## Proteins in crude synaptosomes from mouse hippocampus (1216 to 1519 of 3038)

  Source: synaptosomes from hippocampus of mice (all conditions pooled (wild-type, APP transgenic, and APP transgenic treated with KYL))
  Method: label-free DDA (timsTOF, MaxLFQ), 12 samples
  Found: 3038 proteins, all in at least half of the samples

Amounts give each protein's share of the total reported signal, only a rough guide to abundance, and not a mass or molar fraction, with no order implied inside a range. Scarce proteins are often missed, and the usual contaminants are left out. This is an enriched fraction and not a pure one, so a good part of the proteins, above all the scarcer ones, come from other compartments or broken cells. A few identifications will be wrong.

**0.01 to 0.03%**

| Gene | Accession | Protein name | Annotated in |
| --- | --- | --- | --- |
| Abcb8 | Q9CXJ4 | Mitochondrial potassium channel ATP-binding subunit | mitochondrion |
| Abhd12 | Q99LR1 | Lysophosphatidylserine lipase ABHD12 | endoplasmic reticulum and mitochondrion |
| Abhd6 | Q8R2Y0 | Monoacylglycerol lipase ABHD6 | late endosome membrane and lysosome |
| Acaa1a | Q921H8 | 3-ketoacyl-CoA thiolase A, peroxisomal | peroxisome |
| Acsf2 | Q8VCW8 | Medium-chain acyl-CoA ligase ACSF2, mitochondrial | mitochondrion |
| Actr1b | Q8R5C5 | Beta-centractin | cytoplasm and cytoskeleton |
| Adam23 | Q9R1V7 | Disintegrin and metalloproteinase domain-containing protein 23 | cell membrane and secreted |
| Adgrb3 | Q80ZF8 | Adhesion G protein-coupled receptor B3 | cell membrane |
| Agap2 | Q3UHD9 | Arf-GAP with GTPase, ANK repeat and PH domain-containing protein 2 | cytoplasm and nucleus |
| Ahcy | P50247 | Adenosylhomocysteinase | cytoplasm and melanosome |
| Ahcyl2 | Q68FL4 | Putative adenosylhomocysteinase 3 | cytoplasm and microsome |
| Ahsa1 | Q8BK64 | Activator of 90 kDa heat shock protein ATPase homolog 1 | cytoplasm and cytosol |
| Ajm1 | A2AJA9 | Apical junction component 1 homolog | apical cell membrane and cell projection |
| Akr1b1 | P45376 | Aldo-keto reductase family 1 member B1 | cytoplasm |
| Aldh1b1 | Q9CZS1 | Aldehyde dehydrogenase X, mitochondrial | mitochondrion |
| Aldh7a1 | Q9DBF1 | Alpha-aminoadipic semialdehyde dehydrogenase | cytoplasm and cytosol |
| Aldh9a1 | Q9JLJ2 | 4-trimethylaminobutyraldehyde dehydrogenase | cytoplasm and cytosol |
| Ampd3 | O08739 | AMP deaminase 3 |  |
| Ap3d1 | O54774 | AP-3 complex subunit delta-1 | cytoplasm and Golgi |
| Arhgap1 | Q5FWK3 | Rho GTPase-activating protein 1 | cytoplasm |
| Arhgef6 | Q8K4I3 | Rho guanine nucleotide exchange factor 6 | cell projection and lamellipodium |
| Arl8a | Q8VEH3 | ADP-ribosylation factor-like protein 8A | late endosome membrane and lysosome |
| Armc1 | Q9D7A8 | Armadillo repeat-containing protein 1 | cytoplasm and mitochondrion |
| Arrb1 | Q8BWG8 | Beta-arrestin-1 | cytoplasm and nucleus |
| Ass1 | P16460 | Argininosuccinate synthase | cytoplasm and cytosol |
| Atad1 | Q9D5T0 | Outer mitochondrial transmembrane helix translocase | mitochondrion and peroxisome |
| Atp1b3 | P97370 | Sodium/potassium-transporting ATPase subunit beta-3 | apical cell membrane and basolateral cell membrane |
| Atxn10 | P28658 | Ataxin-10 | cytoplasm and perinuclear region |
| Atxn2l | Q7TQH0 | Ataxin-2-like protein | membrane and cytoplasm |
| Bag5 | Q8CI32 | BAG family molecular chaperone regulator 5 |  |
| Banf1 | O54962 | Barrier-to-autointegration factor | nucleus and chromosome |
| Bcap29 | Q61334 | B-cell receptor-associated protein 29 | endoplasmic reticulum |
| Bcl2l13 | P59017 | Bcl-2-like protein 13 | mitochondrion |
| Blmh | Q8R016 | Bleomycin hydrolase | cytoplasm and cytoplasmic granule |
| Brsk1 | Q5RJI5 | Serine/threonine-protein kinase BRSK1 | cytoplasm and nucleus |
| Ca4 | Q64444 | Carbonic anhydrase 4 | cell membrane |
| Cacna1b | O55017 | Voltage-dependent N-type calcium channel subunit alpha-1B | membrane |
| Cacng2 | O88602 | Voltage-dependent calcium channel gamma-2 subunit | membrane and synapse |
| Capn5 | O08688 | Calpain-5 |  |
| Cat | P24270 | Catalase | peroxisome |
| Ccdc90b | Q8C3X2 | Coiled-coil domain-containing protein 90B, mitochondrial | mitochondrion |
| Cd99l2 | Q8BIF0 | CD99 antigen-like protein 2 | cell membrane and cell junction |
| Cdh10 | P70408 | Cadherin-10 | cell membrane |
| Cdk5 | P49615 | Cyclin-dependent kinase 5 | nucleus and cytoplasm |
| Ckap5 | A2AGT5 | Cytoskeleton-associated protein 5 | cytoplasm and cytoskeleton |
| Clic4 | Q9QYB1 | Chloride intracellular channel protein 4 | cytoplasm and cytoskeleton |
| Clint1 | Q5SUH6 | Clathrin interactor 1 |  |
| Clpb | Q60649 | Mitochondrial disaggregase | mitochondrion |
| Coa7 | Q921H9 | Cytochrome c oxidase assembly factor 7 | mitochondrion |
| Cops3 | O88543 | COP9 signalosome complex subunit 3 | cytoplasm and nucleus |
| Cotl1 | Q9CQI6 | Coactosin-like protein | cytoplasm and cytoskeleton |
| Cyria | Q8BHZ0 | CYFIP-related Rac1 interactor A | membrane |
| Daam1 | Q8BPM0 | Disheveled-associated activator of morphogenesis 1 | cytoplasm and cytoskeleton |
| Dcaf7 | P61963 | DDB1- and CUL4-associated factor 7 | cytoplasm and nucleus |
| Dctn4 | Q8CBY8 | Dynactin subunit 4 | cytoplasm and cytoskeleton |
| Ddx1 | Q91VR5 | ATP-dependent RNA helicase DDX1 | nucleus and cytoplasm |
| Ddx6 | P54823 | Probable ATP-dependent RNA helicase DDX6 | cytoplasm and p-body |
| Dhodh | O35435 | Dihydroorotate dehydrogenase (quinone), mitochondrial | mitochondrion |
| Dlgap3 | Q6PFD5 | Disks large-associated protein 3 | cell membrane and postsynaptic density |
| Dnaja3 | Q99M87 | DnaJ homolog subfamily A member 3, mitochondrial | mitochondrion and cytoplasm |
| Dnajb4 | Q9D832 | DnaJ homolog subfamily B member 4 | cytoplasm and cell membrane |
| Dnpep | Q9Z2W0 | Aspartyl aminopeptidase | cytoplasm |
| Dtd1 | Q9DD18 | D-aminoacyl-tRNA deacylase 1 | nucleus and cytoplasm |
| Dtna | Q9D2N4 | Dystrobrevin alpha | cytoplasm and synapse |
| Dync1li2 | Q6PDL0 | Cytoplasmic dynein 1 light intermediate chain 2 | cytoplasm and cytoskeleton |
| Ech1 | O35459 | Delta(3,5)-Delta(2,4)-dienoyl-CoA isomerase, mitochondrial | mitochondrion and peroxisome |
| Efr3a | Q8BG67 | Protein EFR3 homolog A | cell membrane and cytoplasm |
| Ehd4 | Q9EQP2 | EH domain-containing protein 4 | early endosome membrane and recycling endosome membrane |
| Eif3b | Q8JZQ9 | Eukaryotic translation initiation factor 3 subunit B | cytoplasm and stress granule |
| Eif4e | P63073 | Eukaryotic translation initiation factor 4E | cytoplasm and p-body |
| Elob | P62869 | Elongin-B | nucleus |
| Emd | O08579 | Emerin | nucleus |
| Erlec1 | Q8VEH8 | Endoplasmic reticulum lectin 1 | endoplasmic reticulum |
| Erp44 | Q9D1Q6 | Endoplasmic reticulum resident protein 44 | endoplasmic reticulum |
| Exoc1 | Q8R3S6 | Exocyst complex component 1 | midbody and midbody ring |
| Exoc4 | O35382 | Exocyst complex component 4 | midbody and midbody ring |
| Exoc6b | A6H5Z3 | Exocyst complex component 6B |  |
| Exoc7 | O35250 | Exocyst complex component 7 | cytoplasm and cytosol |
| Exoc8 | Q6PGF7 | Exocyst complex component 8 | cytoplasm and perinuclear region |
| Extl2 | Q9ES89 | Exostosin-like 2 | endoplasmic reticulum |
| F3 | P20352 | Tissue factor | membrane |
| Fabp5 | Q05816 | Fatty acid-binding protein 5 | cytoplasm and nucleus |
| FAM120A | Q6A0A9 | Constitutive coactivator of PPAR-gamma-like protein 1 | cytoplasm and cell membrane |
| Fam120c | Q8C3F2 | Constitutive coactivator of PPAR-gamma-like protein 2 |  |
| Farsa | Q8C0C7 | Phenylalanine--tRNA ligase alpha subunit | cytoplasm |
| Folh1 | O35409 | Glutamate carboxypeptidase 2 | cell membrane |
| Fundc2 | Q9D6K8 | FUN14 domain-containing protein 2 | mitochondrion and nucleus |
| Fxn | O35943 | Frataxin, mitochondrial | mitochondrion and cytoplasm |
| Gabbr2 | Q80T41 | Gamma-aminobutyric acid type B receptor subunit 2 | cell membrane and postsynaptic cell membrane |
| Gabra2 | P26048 | Gamma-aminobutyric acid receptor subunit alpha-2 | postsynaptic cell membrane and cell membrane |
| Gad1 | P48318 | Glutamate decarboxylase 1 |  |
| Git1 | Q68FF6 | ARF GTPase-activating protein GIT1 | cytoplasm and presynapse |
| Glrx3 | Q9CQM9 | Glutaredoxin-3 | cytoplasm and cytosol |
| Gltp | Q9JL62 | Glycolipid transfer protein | cytoplasm |
| Gns | Q8BFR4 | N-acetylglucosamine-6-sulfatase | lysosome |
| Gprc5b | Q923Z0 | G-protein coupled receptor family C group 5 member B | cell membrane and cytoplasmic vesicle membrane |
| Gprin3 | Q8BWS5 | G protein-regulated inducer of neurite outgrowth 3 |  |
| Gpx1 | P11352 | Glutathione peroxidase 1 | cytoplasm and mitochondrion |
| Gpx4 | O70325 | Phospholipid hydroperoxide glutathione peroxidase GPX4 | mitochondrion and cytoplasm |
| Grcc10 | O35127 | Protein C10 | cytoplasm |
| Grhpr | Q91Z53 | Glyoxylate reductase/hydroxypyruvate reductase |  |
| Grin1 | A2AI14 | Glutamate receptor |  |
| Grpel1 | Q99LP6 | GrpE protein homolog 1, mitochondrial | mitochondrion |
| Gsn | P13020 | Gelsolin | cytoplasm and cytoskeleton |
| Hexa | P29416 | Beta-hexosaminidase subunit alpha | lysosome |
| Hint3 | Q9CPS6 | Adenosine 5'-monophosphoramidase HINT3 | cytoplasm and nucleus |
| Hnrnpa3 | Q8BG05 | Heterogeneous nuclear ribonucleoprotein A3 | nucleus |
| Hnrnpdl | Q9Z130 | Heterogeneous nuclear ribonucleoprotein D-like | nucleus and cytoplasm |
| Hpcal1 | P62748 | Hippocalcin-like protein 1 | membrane |
| Hsdl2 | Q2TPA8 | Hydroxysteroid dehydrogenase-like protein 2 | peroxisome and mitochondrion |
| Iba57 | Q8CAK1 | Iron-sulfur cluster assembly factor IBA57, mitochondrial | mitochondrion |
| Idh1 | O88844 | Isocitrate dehydrogenase [NADP] cytoplasmic | cytoplasm and cytosol |
| Il1rap | Q61730 | Interleukin-1 receptor accessory protein | cell membrane and secreted |
| Ipo5 | Q8BKC5 | Importin-5 | cytoplasm and nucleus |
| Isca2 | Q9DCB8 | Iron-sulfur cluster assembly 2 homolog, mitochondrial | mitochondrion |
| Ist1 | Q9CX00 | IST1 homolog | cytoplasmic vesicle and cytoplasm |
| Itgav | P43406 | Integrin alpha-V | cell membrane and cell junction |
| Itsn1 | E9Q0N0 | Intersectin-1 |  |
| Kctd16 | Q5DTY9 | BTB/POZ domain-containing protein KCTD16 | presynaptic cell membrane and postsynaptic cell membrane |
| Khdrbs1 | Q60749 | KH domain-containing, RNA-binding, signal transduction-associated protein 1 | nucleus and cytoplasm |
| Kif5b | Q61768 | Kinesin-1 heavy chain | cytoplasm and cytoskeleton |
| L2hgdh | Q91YP0 | L-2-hydroxyglutarate dehydrogenase, mitochondrial | mitochondrion |
| Lactb | Q9EP89 | Serine beta-lactamase-like protein LACTB, mitochondrial | mitochondrion |
| Lap3 | Q9CPY7 | Cytosol aminopeptidase | cytoplasm |
| Larp1 | Q6ZQ58 | La-related protein 1 | cytoplasm and cytoplasmic granule |
| Lmbrd2 | Q8C561 | G-protein coupled receptor-associated protein LMBRD2 | cell membrane |
| Lnpk | Q7TQ95 | Endoplasmic reticulum junction formation protein lunapark | endoplasmic reticulum |
| Lyrm4 | Q8K215 | LYR motif-containing protein 4 | mitochondrion and nucleus |
| Mag | P20917 | Myelin-associated glycoprotein | cell membrane and membrane raft |
| Magi2 | Q9WVQ1 | Membrane-associated guanylate kinase, WW and PDZ domain-containing protein 2 | cytoplasm and late endosome |
| Manf | Q9CXI5 | Mesencephalic astrocyte-derived neurotrophic factor | secreted and endoplasmic reticulum |
| Mapk10 | Q61831 | Mitogen-activated protein kinase 10 | cytoplasm and membrane |
| Marcksl1 | P28667 | MARCKS-related protein | cytoplasm and cytoskeleton |
| Mark2 | Q05512 | Serine/threonine-protein kinase MARK2 | cell membrane and lateral cell membrane |
| Mccc1 | Q99MR8 | Methylcrotonoyl-CoA carboxylase subunit alpha, mitochondrial | mitochondrion |
| Me1 | P06801 | NADP-dependent malic enzyme | cytoplasm |
| Mecr | Q9DCS3 | Enoyl-[acyl-carrier-protein] reductase, mitochondrial | mitochondrion |
| Mgll | O35678 | Monoglyceride lipase | cytoplasm and cytosol |
| Mia2 | E9PY90 | Melanoma inhibitory activity protein 2 |  |
| Micu3 | Q9CTY5 | Calcium uptake protein 3, mitochondrial | mitochondrion |
| Mmab | Q9D273 | Corrinoid adenosyltransferase MMAB | mitochondrion |
| Mpst | Q99J99 | 3-mercaptopyruvate sulfurtransferase | cytoplasm and mitochondrion |
| Mrpl41 | Q9CQN7 | Large ribosomal subunit protein mL41 | mitochondrion |
| Msn | P26041 | Moesin | cell membrane and cytoplasm |
| Mtfr1l | Q9CWE0 | Mitochondrial fission regulator 1-like | mitochondrion |
| Mthfd1 | Q922D8 | C-1-tetrahydrofolate synthase, cytoplasmic | cytoplasm |
| Myh14 | Q6URW6 | Myosin-14 |  |
| Myo6 | E9PVU0 | Unconventional myosin-VI |  |
| Naxd | Q9CZ42 | ATP-dependent (S)-NAD(P)H-hydrate dehydratase | mitochondrion |
| Naxe | Q8K4Z3 | NAD(P)H-hydrate epimerase | mitochondrion and secreted |
| Nbea | Q9EPN1 | Neurobeachin | membrane and endomembrane system |
| Ndufaf4 | Q9D1H6 | NADH dehydrogenase [ubiquinone] 1 alpha subcomplex assembly factor 4 | mitochondrion and membrane |
| Nedd4l | Q8CFI0 | E3 ubiquitin-protein ligase NEDD4-like | cytoplasm and Golgi |
| Nedd8 | P29595 | Ubiquitin-like protein NEDD8 | nucleus |
| Nfasc | A0A087WR56 | Neurofascin |  |
| Nrxn1 | Q9CS84 | Neurexin-1 | presynaptic cell membrane |
| Nudc | O35685 | Nuclear migration protein nudC | cytoplasm and cytoskeleton |
| Ociad1 | Q9CRD0 | OCIA domain-containing protein 1 | endosome |
| Ola1 | Q9CZ30 | Obg-like ATPase 1 | cytoplasm and nucleus |
| Paics | Q9DCL9 | Bifunctional phosphoribosylaminoimidazole carboxylase/phosphoribosylaminoimidazole succinocarboxamide synthetase |  |
| Pdxk | Q8K183 | Pyridoxal kinase | cytoplasm and cytosol |
| Pfdn1 | Q9CWM4 | Prefoldin subunit 1 |  |
| Pfdn2 | O70591 | Prefoldin subunit 2 | nucleus and cytoplasm |
| Pfdn6 | Q03958 | Prefoldin subunit 6 |  |
| Pfkl | P12382 | ATP-dependent 6-phosphofructokinase, liver type | cytoplasm |
| Phpt1 | Q9DAK9 | 14 kDa phosphohistidine phosphatase | cytoplasm |
| Picalm | Q7M6Y3 | Phosphatidylinositol-binding clathrin assembly protein | cell membrane and membrane |
| Pin1 | Q9QUR7 | Peptidyl-prolyl cis-trans isomerase NIMA-interacting 1 | nucleus and cytoplasm |
| Pkp4 | Q68FH0 | Plakophilin-4 | cell junction and desmosome |
| Pls3 | B1AX58 | Plastin-3 |  |
| Plxnb1 | Q8CJH3 | Plexin-B1 | cell membrane |
| Pmpca | Q9DC61 | Mitochondrial-processing peptidase subunit alpha | mitochondrion |
| Por | P37040 | NADPH--cytochrome P450 reductase | endoplasmic reticulum |
| Ppfia3 | P60469 | Liprin-alpha-3 | cytoplasm and cytoplasmic vesicle |
| Ppp1r7 | Q3UM45 | Protein phosphatase 1 regulatory subunit 7 | nucleus |
| Ppp1r9a | H3BJD0 | Protein phosphatase 1, regulatory subunit 9A |  |
| Ppp2r5d | Q7TNL5 | Serine/threonine-protein phosphatase 2A 56 kDa regulatory subunit |  |
| Prepl | Q8C167 | Prolyl endopeptidase-like | cytoplasm and cytosol |
| Psap | Q61207 | Prosaposin | secreted and lysosome |
| Psip1 | Q99JF8 | PC4 and SFRS1-interacting protein | nucleus |
| Psma2 | P49722 | Proteasome subunit alpha type-2 | cytoplasm and nucleus |
| Psma3 | O70435 | Proteasome subunit alpha type-3 | cytoplasm and nucleus |
| Psmb3 | Q9R1P1 | Proteasome subunit beta type-3 | cytoplasm and nucleus |
| Psmb5 | O55234 | Proteasome subunit beta type-5 | cytoplasm and nucleus |
| Psmb6 | Q60692 | Proteasome subunit beta type-6 | cytoplasm and nucleus |
| Psmc5 | P62196 | 26S proteasome regulatory subunit 8 | cytoplasm and nucleus |
| Psmc6 | P62334 | 26S proteasome regulatory subunit 10B | cytoplasm and nucleus |
| Psmd1 | Q3TXS7 | 26S proteasome non-ATPase regulatory subunit 1 |  |
| Psme1 | P97371 | Proteasome activator complex subunit 1 |  |
| Ptges2 | Q8BWM0 | Prostaglandin E synthase 2 | Golgi and nucleus |
| Ptpa | P58389 | Serine/threonine-protein phosphatase 2A activator | cytoplasm and nucleus |
| Ptpra | Q91V35 | Receptor-type tyrosine-protein phosphatase alpha |  |
| Rab11fip2 | G3XA57 | Rab11 family-interacting protein 2 | cell membrane and recycling endosome membrane |
| Rab23 | P35288 | Ras-related protein Rab-23 | cell membrane and cytoplasm |
| Rab27b | Q99P58 | Ras-related protein Rab-27B | membrane and late endosome |
| Rab31 | Q921E2 | Ras-related protein Rab-31 | early endosome and Golgi |
| Rab9a | Q9R0M6 | Ras-related protein Rab-9A | cell membrane and endoplasmic reticulum |
| Rab9b | Q8BHH2 | Ras-related protein Rab-9B | cell membrane and cytoplasmic vesicle |
| Rala | P63321 | Ras-related protein Ral-A | cell membrane and cleavage furrow |
| Rapgef4 | Q9EQZ6 | Rap guanine nucleotide exchange factor 4 | cytoplasm and membrane |
| Rgs14 | P97492 | Regulator of G-protein signaling 14 | nucleus and pml body |
| Rheb | Q921J2 | GTP-binding protein Rheb | endomembrane system and lysosome |
| Rpl14 | Q9CR57 | Large ribosomal subunit protein eL14 | cytoplasm |
| Rpl23 | P62830 | Large ribosomal subunit protein uL14 | cytoplasm |
| Rpl28 | P41105 | Large ribosomal subunit protein eL28 | cytoplasm |
| Rpl4 | Q9D8E6 | Large ribosomal subunit protein uL4 | cytoplasm |
| Rps10 | P63325 | Small ribosomal subunit protein eS10 | cytoplasm and nucleus |
| Rps28 | P62858 | Small ribosomal subunit protein eS28 | cytoplasm and cytosol |
| Rps4x | P62702 | Small ribosomal subunit protein eS4 | cytoplasm and nucleus |
| Rps9 | Q6ZWN5 | Small ribosomal subunit protein uS4 | cytoplasm and nucleus |
| Ryr2 | E9Q401 | Ryanodine receptor 2 | sarcoplasmic reticulum membrane |
| Sars1 | P26638 | Serine--tRNA ligase, cytoplasmic | cytoplasm and nucleus |
| Scamp3 | O35609 | Secretory carrier-associated membrane protein 3 | membrane |
| Scg3 | P47867 | Secretogranin-3 | cytoplasmic vesicle and secretory vesicle |
| Scrg1 | O88745 | Scrapie-responsive protein 1 | secreted |
| Sdcbp | O08992 | Syntenin-1 | cell junction and focal adhesion |
| Sec13 | Q9D1M0 | Protein SEC13 homolog | cytoplasmic vesicle and copii-coated vesicle membrane |
| Selenbp1 | P17563 | Methanethiol oxidase | nucleus and cytoplasm |
| Sfpq | Q8VIJ6 | Splicing factor, proline- and glutamine-rich | nucleus and cytoplasm |
| Sipa1l1 | Q8C0T5 | Signal-induced proliferation-associated 1-like protein 1 | cytoplasm and cytoskeleton |
| Slc25a1 | Q8JZU2 | Tricarboxylate transport protein, mitochondrial | mitochondrion |
| Slc25a11 | Q9CR62 | Mitochondrial 2-oxoglutarate/malate carrier protein | mitochondrion |
| Slc27a4 | Q91VE0 | Long-chain fatty acid transport protein 4 | endoplasmic reticulum |
| Slc2a13 | Q3UHK1 | Proton myo-inositol cotransporter | cell membrane |
| Slc38a3 | Q9DCP2 | Sodium-coupled neutral amino acid transporter 3 | cell membrane and basolateral cell membrane |
| Slc6a9 | P28571 | Sodium- and chloride-dependent glycine transporter 1 | cell membrane |
| Slmap | Q3URD3 | Sarcolemmal membrane-associated protein | cell membrane and sarcolemma |
| Smpd3 | Q9JJY3 | Sphingomyelin phosphodiesterase 3 | Golgi and cell membrane |
| Snap29 | Q9ERB0 | Synaptosomal-associated protein 29 | cytoplasm and Golgi |
| Sorcs2 | Q9EPR5 | VPS10 domain-containing receptor SorCS2 | cell membrane and cell projection |
| Spcs1 | A0A2I3BRW0 | Signal peptidase complex subunit 1 |  |
| Srgap3 | Q812A2 | SLIT-ROBO Rho GTPase-activating protein 3 |  |
| Stam | P70297 | Signal transducing adapter molecule 1 | cytoplasm and early endosome membrane |
| Stk39 | Q9Z1W9 | STE20/SPS1-related proline-alanine-rich protein kinase | cytoplasm and nucleus |
| Strap | Q9Z1Z2 | Serine-threonine kinase receptor-associated protein | cytoplasm and nucleus |
| Strn3 | B2RQS1 | Striatin-3 |  |
| Stx8 | O88983 | Syntaxin-8 | membrane |
| Syne1 | Q6ZWR6 | Nesprin-1 | nucleus and cytoplasm |
| Syt2 | P46097 | Synaptotagmin-2 | cytoplasmic vesicle and secretory vesicle |
| Syt3 | G3X9Y1 | Synaptotagmin-3 |  |
| Tbc1d24 | Q3UUG6 | TBC1 domain family member 24 | cell membrane and cytoplasm |
| Tbca | P48428 | Tubulin-specific chaperone A | cytoplasm and cytoskeleton |
| Tfrc | Q62351 | Transferrin receptor protein 1 | cell membrane and melanosome |
| Timm10b | Q9WV96 | Mitochondrial import inner membrane translocase subunit Tim10 B | mitochondrion |
| Tmem132b | F7BAB2 | Transmembrane protein 132B |  |
| Tmx1 | Q8VBT0 | Thioredoxin-related transmembrane protein 1 | endoplasmic reticulum and mitochondrion |
| Tmx3 | Q8BXZ1 | Protein disulfide-isomerase TMX3 | endoplasmic reticulum |
| Tollip | Q9QZ06 | Toll-interacting protein | cytoplasm and endosome |
| Tomm34 | Q9CYG7 | Mitochondrial import receptor subunit TOM34 | cytoplasm and mitochondrion |
| Tpd52l2 | Q9CYZ2 | Tumor protein D54 |  |
| Tsc22d4 | Q9EQN3 | TSC22 domain family protein 4 | nucleus and cytoplasm |
| Tsfm | Q9CZR8 | Elongation factor Ts, mitochondrial | mitochondrion |
| Ttc7b | E9Q6P5 | Tetratricopeptide repeat protein 7B | cytoplasm and cytosol |
| Twf1 | Q91YR1 | Twinfilin-1 | cytoplasm and cytoskeleton |
| Txndc5 | Q91W90 | Thioredoxin domain-containing protein 5 | endoplasmic reticulum |
| Ube2m | P61082 | NEDD8-conjugating enzyme Ubc12 |  |
| Ube2o | Q6ZPJ3 | (E3-independent) E2 ubiquitin-conjugating enzyme UBE2O | cytoplasm and nucleus |
| Uchl3 | Q9JKB1 | Ubiquitin carboxyl-terminal hydrolase isozyme L3 | cytoplasm |
| Ufl1 | Q8CCJ3 | E3 UFM1-protein ligase 1 | endoplasmic reticulum and cytoplasm |
| Uggt1 | Q6P5E4 | UDP-glucose:glycoprotein glucosyltransferase 1 | endoplasmic reticulum |
| Ugp2 | Q91ZJ5 | UTP--glucose-1-phosphate uridylyltransferase | cytoplasm |
| Vac14 | Q80WQ2 | Protein VAC14 homolog | endosome membrane and microsome membrane |
| Vamp4 | O70480 | Vesicle-associated membrane protein 4 | Golgi |
| Vcl | Q64727 | Vinculin | cell membrane and cell junction |
| Vps26a | P40336 | Vacuolar protein sorting-associated protein 26A | cytoplasm and endosome membrane |
| Vps26b | Q8C0E2 | Vacuolar protein sorting-associated protein 26B | cytoplasm and membrane |
| Wasf3 | Q8VHI6 | Actin-binding protein WASF3 | cytoplasm and cytoskeleton |
| Wasl | Q91YD9 | Actin nucleation-promoting factor WASL | cytoplasm and cytoskeleton |
| Wdr48 | Q8BH57 | WD repeat-containing protein 48 | nucleus and cytoplasm |
| Wdr7 | Q920I9 | WD repeat-containing protein 7 |  |

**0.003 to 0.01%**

| Gene name | Accession | Protein | Annotated in |
| --- | --- | --- | --- |
| Acot1 | O55137 | Acyl-coenzyme A thioesterase 1 | cytoplasm and cytosol |
| Ago2 | Q8CJG0 | Protein argonaute-2 | cytoplasm and p-body |
| Atp2c1 | Q80XR2 | Calcium-transporting ATPase type 2C member 1 | Golgi |
| Cacng8 | Q8VHW2 | Voltage-dependent calcium channel gamma-8 subunit | cell membrane and postsynaptic density membrane |
| Capn1 | O35350 | Calpain-1 catalytic subunit | cytoplasm and cell membrane |
| Capns1 | O88456 | Calpain small subunit 1 | cytoplasm and cell membrane |
| Cops2 | P61202 | COP9 signalosome complex subunit 2 | cytoplasm and nucleus |
| Cryz | P47199 | Quinone oxidoreductase | cytoplasm |
| Dagla | Q6WQJ1 | Diacylglycerol lipase-alpha | cell membrane and cell projection |
| Eif2a | Q8BJW6 | Eukaryotic translation initiation factor 2A |  |
| Eps15 | P42567 | Epidermal growth factor receptor substrate 15 | cytoplasm and cell membrane |
| Fabp7 | P51880 | Fatty acid-binding protein, brain | cytoplasm |
| Faf2 | Q3TDN2 | FAS-associated factor 2 | cytoplasm and lipid droplet |
| Fsd1 | Q7TPM6 | Fibronectin type III and SPRY domain-containing protein 1 | cytoplasm and cytoskeleton |
| Fth1 | P09528 | Ferritin heavy chain | cytoplasm and cytoplasmic vesicle |
| Gabrb1 | P50571 | Gamma-aminobutyric acid receptor subunit beta-1 | postsynaptic cell membrane and cell membrane |
| Hcn2 | O88703 | Potassium/sodium hyperpolarization-activated cyclic nucleotide-gated channel 2 | cell membrane |
| Igkc | P01837 | Immunoglobulin kappa constant |  |
| Itgb2 | P11835 | Integrin beta-2 | cell membrane and membrane raft |
| Klc1 | A0A5F8MPZ2 | Kinesin light chain |  |
| Lin7b | O88951 | Protein lin-7 homolog B | cell membrane and basolateral cell membrane |
| Mapre2 | Q8R001 | Microtubule-associated protein RP/EB family member 2 | cytoplasm and cytoskeleton |
| Nipsnap3b | Q9CQE1 | Protein NipSnap homolog 3B | cytoplasm and cytosol |
| Pde1a | Q61481 | Dual specificity calcium/calmodulin-dependent 3',5'-cyclic nucleotide phosphodiesterase 1A | cell projection and cilium |
| Pdk1 | Q8BFP9 | [Pyruvate dehydrogenase (acetyl-transferring)] kinase isozyme 1, mitochondrial | mitochondrion |
| Pgrmc2 | Q80UU9 | Membrane-associated progesterone receptor component 2 | membrane and nucleus |
| Pip5k1c | O70161 | Phosphatidylinositol 4-phosphate 5-kinase type-1 gamma | cell membrane and endomembrane system |
| Prmt8 | Q6PAK3 | Protein arginine N-methyltransferase 8 | cell membrane |
| Shisa9 | Q9CZN4 | Protein shisa-9 | cell projection and dendritic spine membrane |
| Snx6 | Q6P8X1 | Sorting nexin-6 | early endosome membrane and cytoplasmic vesicle |
| Tdrkh | Q80VL1 | Tudor and KH domain-containing protein | cytoplasm and mitochondrion |
| Tenm2 | Q9WTS5 | Teneurin-2 | cell membrane and presynaptic cell membrane |
| Trap1 | Q9CQN1 | Heat shock protein 75 kDa, mitochondrial | mitochondrion |
| Txnl1 | Q8CDN6 | Thioredoxin-like protein 1 | cytoplasm and nucleus |